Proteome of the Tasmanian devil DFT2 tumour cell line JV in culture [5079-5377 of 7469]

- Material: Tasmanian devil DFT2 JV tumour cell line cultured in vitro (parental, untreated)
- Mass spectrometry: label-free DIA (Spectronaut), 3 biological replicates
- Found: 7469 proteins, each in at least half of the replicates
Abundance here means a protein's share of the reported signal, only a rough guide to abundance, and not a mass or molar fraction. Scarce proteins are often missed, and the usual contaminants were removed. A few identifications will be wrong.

Family with sequence similarity 193 member A (FAM193A) [A0A7N4NGD3]: 10 ppm; R3H domain containing 2 (R3HDM2) [A0A7N4NNX1]: 10 ppm; Solute carrier family 25 member 32 (SLC25A32) [G3VVL1]: 10 ppm; HECT domain and ankyrin repeat containing E3 ubiquitin protein ligase 1 (HACE1) [A0A7N4P7I4]: 10 ppm; Protein kinase domain-containing protein (PRAG1) [A0A7N4P5D9]: 10 ppm; Solute carrier family 12 member 7 (SLC12A7) [A0A7N4V4K4]: 10 ppm; Zinc finger protein 830 (ZNF830) [A0A7N4UY71]: 10 ppm; Succinate dehydrogenase assembly factor 4, mitochondrial (SDHAF4) [A0A7N4P832]: 10 ppm; Leucine-rich repeat-containing protein 14 (LOC100926719) [A0A7N4NR34]: 10 ppm; J domain-containing protein (DNAJB2) [A0A7N4NNR2]: 10 ppm; Carnosine N-methyltransferase (CARNMT1) [A0A7N4P0N1]: 10 ppm; Phosphomannomutase (PMM1) [A0A7N4PC82]: 10 ppm; Mediator of RNA polymerase II transcription subunit 29 (MED29) [A0A7N4UXS2]: 10 ppm; URB2 ribosome biogenesis homolog (URB2) [G3WPI6]: 10 ppm; Mitochondrial transcription termination factor 3 (MTERF3) [G3VRF2]: 10 ppm; Otoancorin (OTOA) [G3W7H9]: 10 ppm; CASTOR1 N-terminal domain-containing protein (A0A7N4P7F0): 10 ppm; Zinc finger protein 711 (ZNF711) [A0A7N4NHV9]: 10 ppm; Alanine--tRNA ligase (AARS2) [G3WYZ7]: 10 ppm; Protein argonaute-3 (AGO3) [A0A7N4UX92]: 10 ppm; Mitochondrial tRNA-specific 2-thiouridylase 1 (TRMU) [A0A7N4PWT7]: 10 ppm; ubiquitinyl hydrolase 1 (OTUD4) [G3W5P9]: 10 ppm; Dickkopf WNT signaling pathway inhibitor 3 (DKK3) [A0A7N4PNC7]: 10 ppm; Transmembrane protein 68 (TMEM68) [A0A7N4PV57]: 10 ppm.
Small ribosomal subunit protein uS12m (MRPS12) [A0A7N4NMQ3]: 10 ppm; NEDD1 gamma-tubulin ring complex targeting factor (NEDD1) [G3WUA6]: 10 ppm; DnaJ homolog subfamily C member 16 (DNAJC16) [A0A7N4NUH5]: 10 ppm; DUF1977 domain-containing protein (A0A7N4PIJ3): 10 ppm; Transcription initiation factor IIE subunit beta (GTF2E2) [G3W7I8]: 10 ppm; Nuclear envelope phosphatase-regulatory subunit 1 (CNEP1R1) [G3X333]: 10 ppm; Solute carrier family 18 member B1 (SLC18B1) [A0A7N4PYV5]: 10 ppm; RNA exonuclease 4 (REXO4) [G3VU41]: 10 ppm; histone acetyltransferase (KAT7) [G3W8Q2]: 10 ppm; SPG21 abhydrolase domain containing, maspardin (SPG21) [G3W862]: 10 ppm; Chromodomain helicase DNA binding protein 1 like (CHD1L) [A0A7N4V7D7]: 10 ppm; SEC14 like lipid binding 2 (SEC14L2) [G3VA71]: 10 ppm; Mediator of RNA polymerase II transcription subunit 8 (MED8) [A0A7N4NKW6]: 10 ppm; Olduvai domain-containing protein (NBPF7) [G3WWJ4]: 10 ppm; Zinc finger HIT-type containing 2 (ZNHIT2) [A0A7N4PZ82]: 10 ppm; MLLT1 super elongation complex subunit (MLLT1) [G3W699]: 10 ppm; BRCA1 associated protein (BRAP) [A0A7N4NTJ6]: 10 ppm; Integrator complex subunit 6 (INTS6) [A0A7N4NIV3]: 10 ppm; MYND-type domain-containing protein (PDCD2) [A0A7N4PEG3]: 10 ppm; Ig-like domain-containing protein (KIRREL1) [G3W451]: 10 ppm; Exocyst complex component (EXOC6) [A0A7N4PXJ7]: 10 ppm; Sin3A associated protein 30 (SAP30) [A0A7N4NN00]: 10 ppm; MIR domain-containing protein (SDF2L1) [A0A7N4P8S2]: 10 ppm; DENN domain containing 2A (DENND2A) [G3WS54]: 10 ppm.
HDGF like 3 (HDGFL3) [G3X107]: 10 ppm; WAS/WASL interacting protein family member 1 (WIPF1) [G3VSE0]: 10 ppm; Target of rapamycin complex subunit LST8 (MLST8) [G3WWQ2]: 10 ppm; 1-phosphatidylinositol-3-phosphate 5-kinase (PIKFYVE) [G3W6B0]: 10 ppm; Zinc finger protein 277 (ZNF277) [G3WJD3]: 10 ppm; Transforming acidic coiled-coil-containing protein C-terminal domain-containing protein (TACC3) [G3WKQ3]: 10 ppm; Chloride channel protein (CLCN7) [G3W868]: 10 ppm; WD repeat-containing protein 55 (WDR55) [A0A7N4P1U3]: 10 ppm; ST3 beta-galactoside alpha-2,3-sialyltransferase 2 (ST3GAL2) [A0A7N4UWY2]: 10 ppm; PHD finger protein 8 (PHF8) [G3VQC5]: 10 ppm; Ladinin 1 (LAD1) [A0A7N4PA87]: 10 ppm; Zinc finger MYM-type containing 3 (ZMYM3) [G3W9G0]: 10 ppm; TBC1 domain family member 2B (TBC1D2B) [A0A7N4PMY7]: 10 ppm; Peroxisomal membrane protein PEX16 (PEX16) [A0A7N4V099]: 10 ppm; N-acetyltransferase domain-containing protein (LOC100933401) [A0A7N4NN68]: 10 ppm; glutaminyl-peptide cyclotransferase (QPCTL) [A0A7N4PC76]: 10 ppm; Ubiquitin carboxyl-terminal hydrolase (USP15) [G3WIA5]: 10 ppm; Hydroxysteroid 17-beta dehydrogenase 6 (HSD17B6) [G3VKD9]: 10 ppm; RING-type E3 ubiquitin transferase (CBLL1) [A0A7N4NZ00]: 10 ppm; Peroxisomal membrane protein PEX13 (PEX13) [G3WLZ5]: 10 ppm; Sulfotransferase (LOC100917146) [G3WCK6]: 10 ppm; [histone H3]-lysine(4) N-methyltransferase (KMT2C) [G3WEK5]: 10 ppm; tRNA N(3)-methylcytidine methyltransferase (METTL2A) [A0A7N4PKX9]: 10 ppm; Zinc finger with KRAB and SCAN domains 8 (LOC100932624) [G3VJ09]: 10 ppm.
Peptidase M60 domain-containing protein (LOC116419411) [G3WJA1]: 10 ppm; Peptidase M20 domain containing 1 (PM20D1) [G3WUW3]: 10 ppm; Transmembrane protein 45A (TMEM45A) [G3VP58]: 10 ppm; Receptor expression-enhancing protein (REEP3) [A0A7N4P8G1]: 10 ppm; Patatin like phospholipase domain containing 2 (PNPLA2) [A0A7N4NI59]: 10 ppm; Myosin tail domain-containing protein (CCDC102A) [A0A7N4PCS6]: 10 ppm; Glycerophosphocholine phosphodiesterase 1 (GPCPD1) [A0A7N4PUA5]: 10 ppm; Transmembrane protein 120A (TMEM120A) [A0A7N4V177]: 10 ppm; Receptor-binding cancer antigen expressed on SiSo cells (EBAG9) [A0A7N4PNU4]: 10 ppm; C-type lectin domain containing 11A (CLEC11A) [A0A7N4NTM5]: 10 ppm; Centrosomal protein 43 (CEP43) [G3WEH2]: 10 ppm; Phosphatase domain containing paladin 1 (PALD1) [G3W985]: 10 ppm; Cadherin domain-containing protein (LOC100914087) [G3W117]: 10 ppm; Mannosidase endo-alpha (MANEA) [G3W8H7]: 10 ppm; Leucine rich repeats and calponin homology domain containing 4 (LRCH4) [A0A7N4PIP3]: 10 ppm; Large ribosomal subunit protein mL64 (GADD45GIP1) [A0A7N4NMY8]: 10 ppm; RanBP-type and C3HC4-type zinc finger-containing protein 1 (RBCK1) [A0A7N4PMQ0]: 10 ppm; Cyclin-dependent kinase inhibitor 3 (CDKN3) [A0A7N4UXE0]: 10 ppm; G2/mitotic-specific cyclin-B1 (CCNB1) [G3W0C2]: 10 ppm; Apoptosis-associated speck-like protein containing a CARD (PYCARD) [G3VLS4]: 10 ppm; Vezatin (VEZT) [G3W1H5]: 10 ppm; Phospholipid scramblase (PLSCR3) [G3VTV2]: 10 ppm; RING-type E3 ubiquitin transferase (LOC100921739) [A0A7N4Q1D5]: 10 ppm; Centromere protein F (CENPF) [A0A7N4PKU3]: 10 ppm.
BRCT domain-containing protein (LOC100913881) [G3WEE0]: 10 ppm; Staufen double-stranded RNA binding protein 2 (STAU2) [G3WFA2]: 10 ppm; fatty acid amide hydrolase (FAAH2) [A0A7N4PRJ5]: 10 ppm; Hedgehog acyltransferase (HHAT) [G3VW03]: 9.9 ppm; Transcription factor CBF/NF-Y/archaeal histone domain-containing protein (POLE4) [A0A7N4P9V4]: 9.9 ppm; protein-tyrosine-phosphatase (DUSP12) [A0A7N4PCV9]: 9.9 ppm; Ubiquitin associated and SH3 domain containing B (UBASH3B) [G3VYF1]: 9.9 ppm; Proline and serine rich 1 (PROSER1) [G3VYS7]: 9.9 ppm; Actin filament associated protein 1 like 1 (AFAP1L1) [G3W726]: 9.9 ppm; Mediator of RNA polymerase II transcription subunit 27 (MED27) [A0A7N4PL15]: 9.9 ppm; pyridoxal 5'-phosphate synthase (PNPO) [A0A7N4NFH2]: 9.9 ppm; Periphilin 1 (PPHLN1) [A0A7N4PGJ4]: 9.9 ppm; ATP binding cassette subfamily B member 1 (LOC100932550) [A0A7N4NKM5]: 9.9 ppm; PCF11 cleavage and polyadenylation factor subunit (PCF11) [A0A7N4NL01]: 9.9 ppm; CKLF like MARVEL transmembrane domain containing 7 (CMTM7) [A0A7N4PJN5]: 9.9 ppm; Zinc finger homeobox 3 (ZFHX3) [G3WNB8]: 9.9 ppm; Neuropilin (NRP1) [A0A7N4PQD8]: 9.9 ppm; Insulin receptor substrate 1 (IRS1) [G3WP63]: 9.9 ppm; Calmodulin regulated spectrin associated protein family member 2 (CAMSAP2) [A0A7N4Q2B4]: 9.9 ppm; Protein phosphatase 1 regulatory subunit 37 (LOC116422890) [A0A7N4NML3]: 9.9 ppm; Anaphase-promoting complex subunit CDC26 (CDC26) [A0A7N4P836]: 9.9 ppm; X-ray repair cross complementing 1 (XRCC1) [A0A7N4PZD0]: 9.9 ppm; Rabaptin, RAB GTPase binding effector protein 1 (RABEP1) [A0A7N4P024]: 9.9 ppm; Pleckstrin homology like domain family A member 3 (PHLDA3) [A0A7N4PBQ0]: 9.9 ppm.
Cytosolic Fe-S cluster assembly factor NUBP1 (NUBP1) [G3W2D6]: 9.9 ppm; Phosphatidylinositol-4,5-bisphosphate 4-phosphatase (PIP4P2) [A0A7N4PWY0]: 9.9 ppm; Dmx like 2 (DMXL2) [G3WTQ9]: 9.9 ppm; Polycystin 2, transient receptor potential cation channel (PKD2) [G3VPR1]: 9.9 ppm; RBR-type E3 ubiquitin transferase (RNF31) [G3VEA8]: 9.9 ppm; 3-oxo-5-alpha-steroid 4-dehydrogenase (SRD5A1) [A0A7N4PNE6]: 9.9 ppm; Anticodon-binding domain-containing protein (LOC100928248) [A0A7N4V3S3]: 9.9 ppm; Cysteine protease (ATG4A) [A0A7N4NLV1]: 9.9 ppm; AF4/FMR2 family member 4 (AFF4) [G3WJ80]: 9.8 ppm; Signal peptide peptidase like 2B (SPPL2B) [G3VS63]: 9.8 ppm; Replication timing regulatory factor 1 (RIF1) [G3X2L3]: 9.8 ppm; Chromosome 17 open reading frame 75 (C17orf75) [A0A7N4NKU9]: 9.8 ppm; Chromosome 12 open reading frame 4 (C12orf4) [A0A7N4PDQ9]: 9.8 ppm; Sorbin and SH3 domain containing 2 (SORBS2) [A0A7N4NHH9]: 9.8 ppm; Torsin family 3 member A (TOR3A) [A0A7N4PPX9]: 9.8 ppm; Transcription initiation factor IIF subunit alpha (G3VB80): 9.8 ppm; TATA-box binding protein associated factor 4 (TAF4) [A0A7N4PW81]: 9.8 ppm; Surfeit 2 (SURF2) [G3VPQ4]: 9.8 ppm; Complexin 1 (CPLX1) [A0A7N4V260]: 9.8 ppm; Rho GTPase activating protein 42 (ARHGAP42) [G3WS42]: 9.8 ppm; Argininosuccinate lyase (ASL) [A0A7N4P5K8]: 9.8 ppm; Inositol-tetrakisphosphate 1-kinase (ITPK1) [G3WD47]: 9.8 ppm; Tyrosine-protein kinase (ABL1) [A0A7N4PXL7]: 9.8 ppm; Growth factor receptor bound protein 10 (GRB10) [A0A7N4PAT9]: 9.8 ppm.
Mitochondrial ribosome recycling factor (MRRF) [A0A7N4PBL2]: 9.8 ppm; Protein kinase domain-containing protein (LOC100927409) [G3W901]: 9.8 ppm; Palmitoyltransferase (ZDHHC4) [A0A7N4PTP3]: 9.7 ppm; Ras homolog family member G (LOC100925648) [A0A7N4V647]: 9.7 ppm; mRNA export factor GLE1 (GLE1) [G3X3D0]: 9.7 ppm; Enoyl reductase (ER) domain-containing protein (VAT1L) [A0A7N4NIP3]: 9.7 ppm; BCAR3 adaptor protein, NSP family member (BCAR3) [G3VN99]: 9.7 ppm; non-specific serine/threonine protein kinase (CDC42BPA) [A0A7N4NLC9]: 9.7 ppm; Kelch-like protein 21 (KLHL21) [A0A7N4PHP2]: 9.7 ppm; RING-type E3 ubiquitin transferase (ZNF598) [G3WS82]: 9.7 ppm; Phosphorylated CTD interacting factor 1 (PCIF1) [A0A7N4P9S9]: 9.7 ppm; Autophagy related 16 like 1 (ATG16L1) [A0A7N4P1V4]: 9.7 ppm; BCL9 like (BCL9L) [G3WBX5]: 9.7 ppm; Mitochondrial ribosomal protein L27 (MRPL27) [A0A7N4NXZ5]: 9.7 ppm; Zinc finger protein 407 (ZNF407) [G3WBK6]: 9.7 ppm; Euchromatic histone lysine methyltransferase 1 (EHMT1) [A0A7N4NTY5]: 9.7 ppm; COX assembly mitochondrial protein (CMC2) [A0A7N4V5E4]: 9.7 ppm; ubiquitinyl hydrolase 1 (OTUB2) [A0A7N4PG64]: 9.7 ppm; Potassium channel tetramerization domain containing 13 (KCTD13) [A0A7N4PPF5]: 9.7 ppm; FRA10A associated CGG repeat 1 (FRA10AC1) [A0A7N4PAW1]: 9.7 ppm; Protocadherin 7 (PCDH7) [A0A7N4PX99]: 9.7 ppm; Tumor protein p53 binding protein 2 (TP53BP2) [G3WRS5]: 9.7 ppm; Protein inhibitor of activated STAT 2 (PIAS2) [G3VUJ7]: 9.7 ppm; Tyrosine-protein kinase receptor (IGF1R) [A0A7N4P821]: 9.6 ppm.
F-box and leucine rich repeat protein 17 (FBXL17) [A0A7N4UZN6]: 9.6 ppm; Mediator of RNA polymerase II transcription subunit 28 (MED28) [A0A7N4PHT4]: 9.6 ppm; Phosphatidylinositol-3,4,5-trisphosphate dependent Rac exchange factor 1 (PREX1) [A0A7N4P798]: 9.6 ppm; Ankyrin repeat and sterile alpha motif domain containing 1A (ANKS1A) [G3VV68]: 9.6 ppm; NOP9 nucleolar protein (NOP9) [G3VUG2]: 9.6 ppm; RING-type E3 ubiquitin transferase (RNF170) [A0A7N4P8F5]: 9.6 ppm; Solute carrier family 37 member 4 (SLC37A4) [A0A7N4NKK5]: 9.6 ppm; ABC transporter domain-containing protein (ABCD1) [G3W606]: 9.6 ppm; DNA replication complex GINS protein SLD5 (GINS4) [A0A7N4NYA4]: 9.6 ppm; Torsin (TOR2A) [G3X1K1]: 9.6 ppm; Heat shock 70 kDa protein 1-like (LOC116423214) [A0A7N4P338]: 9.6 ppm; Spindle and kinetochore-associated protein 2 (SKA2) [A0A7N4NY75]: 9.6 ppm; TIMP metallopeptidase inhibitor 2 (TIMP2) [A0A7N4P260]: 9.6 ppm; Bardet-Biedl syndrome 1 (BBS1) [G3W4X1]: 9.6 ppm; F-box and WD repeat domain containing 11 (FBXW11) [A0A7N4NZL0]: 9.6 ppm; Xin actin binding repeat containing 1 (XIRP1) [A0A7N4PKM3]: 9.6 ppm; Organic solute carrier partner 1 (OSCP1) [G3X0X4]: 9.6 ppm; Mitogen-activated protein kinase kinase 7 (MAP2K7) [G3VGE1]: 9.6 ppm; Desmoplakin (DSP) [A0A7N4PNQ9]: 9.6 ppm; Mitochondrial carrier 1 (MTCH1) [G3WMB7]: 9.6 ppm; Oxysterol-binding protein (OSBPL10) [A0A7N4UXL2]: 9.6 ppm; 6-pyruvoyl tetrahydrobiopterin synthase (PTS) [A0A7N4P0I1]: 9.6 ppm; Mitochondrial intermediate peptidase (MIPEP) [A0A7N4UY43]: 9.6 ppm; Delta-aminolevulinic acid dehydratase (ALAD) [A0A7N4PY89]: 9.5 ppm.
Nuclear receptor subfamily 2 group F member 1 (NR2F1) [A0A7N4PKD0]: 9.5 ppm; POU domain protein (POU2F1) [G3X2M7]: 9.5 ppm; non-specific serine/threonine protein kinase (CSNK1G1) [A0A7N4PGX3]: 9.5 ppm; M-phase specific PLK1 interacting protein (MPLKIP) [A0A7N4P200]: 9.5 ppm; Unc-93 homolog B1, TLR signaling regulator (UNC93B1) [G3VHS8]: 9.5 ppm; Triokinase/FMN cyclase (TKFC) [G3WE93]: 9.5 ppm; YEATS domain containing 2 (YEATS2) [G3WLL4]: 9.5 ppm; Cyclic AMP-dependent transcription factor ATF-7 (ATF7) [G3VX10]: 9.5 ppm; Sialic acid acetylesterase (SIAE) [G3WPG6]: 9.5 ppm; Phosphoglycerate mutase (BPGM) [A0A7N4V4D3]: 9.5 ppm; Ras like without CAAX 1 (RIT1) [G3WGW7]: 9.5 ppm; SAM domain-containing protein (LOC100924419) [G3W701]: 9.5 ppm; ArfGAP with GTPase domain, ankyrin repeat and PH domain 3 (AGAP3) [A0A7N4NXN5]: 9.5 ppm; ZFP91 zinc finger protein, atypical E3 ubiquitin ligase (ZFP91) [A0A7N4PX81]: 9.5 ppm; Ribonuclease T2 (RNASET2) [A0A7N4PWV7]: 9.5 ppm; Solute carrier family 7 member 6 (SLC7A6) [G3VQC7]: 9.5 ppm; Cellular inhibitor of PP2A (CIP2A) [A0A7N4NGR1]: 9.5 ppm; RING-type domain-containing protein (RNF121) [A0A7N4PUG6]: 9.5 ppm; TATA-box binding protein associated factor 5 like (TAF5L) [A0A7N4V274]: 9.5 ppm; SRY-box transcription factor 5 (SOX5) [G3WLL5]: 9.5 ppm; Regulatory factor X2 (RFX2) [G3VU22]: 9.5 ppm; Helicase like transcription factor (HLTF) [G3VBP4]: 9.5 ppm; RB binding protein 6, ubiquitin ligase (RBBP6) [A0A7N4V076]: 9.5 ppm; Runt-related transcription factor (RUNX2) [G3W825]: 9.5 ppm.
PNN interacting serine and arginine rich protein (PNISR) [G3WFX2]: 9.4 ppm; non-specific serine/threonine protein kinase (STK11) [A0A7N4V6K2]: 9.4 ppm; Pleckstrin homology domain containing A5 (PLEKHA5) [A0A7N4PTX0]: 9.4 ppm; FHA domain-containing protein (SNIP1) [G3WFH1]: 9.4 ppm; Clusterin (CLU) [A0A7N4NS65]: 9.4 ppm; CW-type domain-containing protein (MORC2) [A0A7N4PAS8]: 9.4 ppm; Centrosomal protein of 44 kDa (CEP44) [A0A7N4NKQ4]: 9.4 ppm; GTP-binding protein (GEM) [G3WWE5]: 9.4 ppm; Short coiled-coil protein (SCOC) [G3VL90]: 9.4 ppm; Peroxisomal biogenesis factor 26 (PEX26) [A0A7N4PZH8]: 9.4 ppm; Ubinuclein 2 (UBN2) [G3W405]: 9.4 ppm; Citron Rho-interacting kinase (CIT) [G3X145]: 9.4 ppm; Uncharacterized protein (WDR45) [G3VAG9]: 9.4 ppm; protein-tyrosine-phosphatase (PTPN5) [G3WPU2]: 9.4 ppm; GSKIP domain-containing protein (A0A7N4V1D3): 9.4 ppm; Chromo domain-containing protein (CDYL) [G3W431]: 9.4 ppm; Calcium binding and coiled-coil domain 1 (CALCOCO1) [G3VQJ1]: 9.4 ppm; RNA binding motif protein 33 (RBM33) [A0A7N4V287]: 9.4 ppm; Copine 2 (CPNE2) [G3WLA0]: 9.4 ppm; AVL9 cell migration associated (AVL9) [G3VGN1]: 9.4 ppm; Solute carrier family 53 member 1 (XPR1) [G3VTG6]: 9.4 ppm; Pre-mRNA-splicing factor SLU7 (SLU7) [G3W7P3]: 9.4 ppm; Solute carrier family 15 member 4 (SLC15A4) [G3WPI9]: 9.3 ppm; [histone H3]-trimethyl-L-lysine(4) demethylase (KDM5A) [A0A7N4UYH5]: 9.3 ppm.
BUB1 mitotic checkpoint serine/threonine kinase B (BUB1B) [G3WG59]: 9.3 ppm; Catenin alpha like 1 (CTNNAL1) [A0A7N4P9Y3]: 9.3 ppm; U3 small nucleolar RNA-associated protein 25 homolog (UTP25) [A0A7N4PQY9]: 9.3 ppm; Serine/threonine-protein kinase (PRKD1) [A0A7N4P9B8]: 9.3 ppm; RB binding protein 9, serine hydrolase (RBBP9) [A0A7N4UY14]: 9.3 ppm; Palmitoyltransferase (ZDHHC5) [G3WSY8]: 9.3 ppm; G protein-coupled receptor kinase 6 (GRK6) [A0A7N4Q0E1]: 9.3 ppm; protein-serine/threonine phosphatase (SSH1) [A0A7N4NMJ4]: 9.3 ppm; Cell division cycle 27 (CDC27) [A0A7N4PJV6]: 9.3 ppm; Protein phosphatase 1 regulatory subunit 13B (PPP1R13B) [G3WR01]: 9.3 ppm; Alpha-L-iduronidase (IDUA) [G3WP38]: 9.3 ppm; Ubiquitin associated protein 1 (UBAP1) [A0A7N4PQL3]: 9.3 ppm; alpha-mannosidase (MAN2C1) [A0A7N4P2E0]: 9.3 ppm; SRY-box transcription factor 2 (SOX2) [A0A7N4PLU7]: 9.3 ppm; Pantothenate kinase 3 (PANK3) [G3WUD1]: 9.3 ppm; TAO kinase 3 (TAOK3) [A0A7N4NSY2]: 9.3 ppm; XPC complex subunit, DNA damage recognition and repair factor (XPC) [G3VDT6]: 9.3 ppm; AKT interacting protein (AKTIP) [A0A7N4V700]: 9.3 ppm; Coiled-coil domain containing 6 (CCDC6) [G3X1J1]: 9.3 ppm; SCAN box domain-containing protein (A0A7N4PN73): 9.2 ppm; Mab-21 domain containing 2 (MB21D2) [A0A7N4UYR4]: 9.2 ppm; Zinc finger SWIM-type containing 8 (ZSWIM8) [A0A7N4NZK5]: 9.2 ppm; SECIS binding protein 2 like (SECISBP2L) [A0A7N4V7B1]: 9.2 ppm; VASt domain-containing protein (GRAMD1A) [A0A7N4V2I4]: 9.2 ppm.
ubiquitinyl hydrolase 1 (OTUD7B) [G3VPM7]: 9.2 ppm; COMM domain-containing protein (COMMD6) [A0A7N4PBC8]: 9.2 ppm; Solute carrier family 25 member 44 (SLC25A44) [A0A7N4NRQ4]: 9.2 ppm; NADH-ubiquinone oxidoreductase chain 5 (ND5) [J9S3Z0]: 9.2 ppm; Pleckstrin homology domain-containing family A member 8 (PLEKHA8) [G3VIU4]: 9.2 ppm; Epoxide hydrolase 4 (EPHX4) [A0A7N4PEQ3]: 9.2 ppm; Protein phosphatase 4 regulatory subunit 4 (PPP4R4) [G3W837]: 9.2 ppm; Glutaredoxin-like protein (C5orf63) [A0A7N4Q0S6]: 9.2 ppm; N-alpha-acetyltransferase 30, NatC catalytic subunit (NAA30) [A0A7N4PQ94]: 9.2 ppm; Histone acetyltransferase (KAT5) [G3VG62]: 9.2 ppm; Motile sperm domain containing 2 (MOSPD2) [G3VZY5]: 9.2 ppm; Adenylyltransferase and sulfurtransferase MOCS3 (MOCS3) [G3X383]: 9.2 ppm; Transcription factor 7 like 2 (TCF7L2) [A0A7N4NG60]: 9.2 ppm; RING-type E3 ubiquitin transferase (TRIM32) [A0A7N4PNV9]: 9.2 ppm; Sorting nexin 15 (SNX15) [G3VKH0]: 9.2 ppm; 5-oxoprolinase, ATP-hydrolysing (OPLAH) [A0A7N4PI57]: 9.1 ppm; 2-methoxy-6-polyprenyl-1,4-benzoquinol methylase, mitochondrial (COQ5) [A0A7N4NQZ9]: 9.1 ppm; RNA polymerase III subunit E (POLR3E) [A0A7N4PYU3]: 9.1 ppm; DNA-directed RNA polymerase II subunit GRINL1A (POLR2M) [G3WLU4]: 9.1 ppm; Sorting nexin 16 (SNX16) [G3W9B8]: 9.1 ppm; RAB6B, member RAS oncogene family (RAB6B) [G3WMU8]: 9.1 ppm; GPN-loop GTPase 2 (GPN2) [A0A7N4NR09]: 9.1 ppm; Cell cycle checkpoint control protein (RAD9A) [A0A7N4NFJ5]: 9.1 ppm; Reticulophagy regulator family member 3 (RETREG3) [A0A7N4NXY3]: 9.1 ppm.
CHCH domain-containing protein (CHCHD1) [A0A7N4NUV8]: 9.1 ppm; protein-tyrosine-phosphatase (PTPRO) [A0A7N4PNY9]: 9.1 ppm; [tau protein] kinase (G3VDH5): 9.1 ppm; Attractin (ATRN) [A0A7N4PIB2]: 9.1 ppm; Angiopoietin like 2 (ANGPTL2) [G3WLT6]: 9.1 ppm; ADP ribosylation factor related protein 1 (ARFRP1) [A0A7N4NYN3]: 9.1 ppm; D-glutamate cyclase (DGLUCY) [G3WIZ8]: 9 ppm; C2H2 AKAP95-type domain-containing protein (LOC100927166) [A0A7N4NRQ0]: 9 ppm; RAS related 2 (RRAS2) [A0A7N4UWX6]: 9 ppm; Pyridine nucleotide-disulfide oxidoreductase domain-containing protein 1 (PYROXD1) [G3WTG1]: 9 ppm; FOS like 2, AP-1 transcription factor subunit (FOSL2) [A0A7N4P197]: 9 ppm.